Title: Long-chain acylcarnitines and sphingosine in plasma of euploid people

EDTA blood plasma was taken from people without Down syndrome, who serve as the euploid comparison group in a large cohort study of trisomy 21. Small molecules were extracted with cold organic solvent and measured by reversed-phase LC-MS in positive ion mode. This panel covers medium- and long-chain acylcarnitines, the carnitine esters that carry fatty acids into mitochondria for beta-oxidation, plus the sphingoid base sphingosine.

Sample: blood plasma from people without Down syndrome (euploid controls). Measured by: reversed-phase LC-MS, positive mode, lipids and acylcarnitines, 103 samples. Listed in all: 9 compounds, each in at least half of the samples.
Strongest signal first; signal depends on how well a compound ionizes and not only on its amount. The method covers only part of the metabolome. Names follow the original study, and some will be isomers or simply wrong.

CAR 18:1; CAR 16:0; CAR 12:1; CAR 12:0; CAR 14:1; CAR 18:0; CAR 14:0; Sphingosine; CAR 16:1.

Oleoylcarnitine (CAR 18:1) and palmitoylcarnitine (CAR 16:0) lead the list, in line with oleate and palmitate being the most common fatty acids in human circulation. Peak areas of different molecules depend on how well each one ionizes, so the ranking is only a rough guide to relative amounts.